# Rhizobium favelukesii accC, Biotin carboxylase [W6RFK3]

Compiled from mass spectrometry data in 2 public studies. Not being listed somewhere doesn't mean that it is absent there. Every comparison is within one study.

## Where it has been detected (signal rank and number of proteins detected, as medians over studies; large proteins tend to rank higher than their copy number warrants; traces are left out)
• cultured cells  rank 290 of 3300 (1 study)

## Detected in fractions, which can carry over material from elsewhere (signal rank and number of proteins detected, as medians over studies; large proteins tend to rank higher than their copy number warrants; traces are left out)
• cultured cells, membranes  rank 52 of 2800 (1 study)
• cultured cells, cytosol  rank 340 of 1800 (1 study)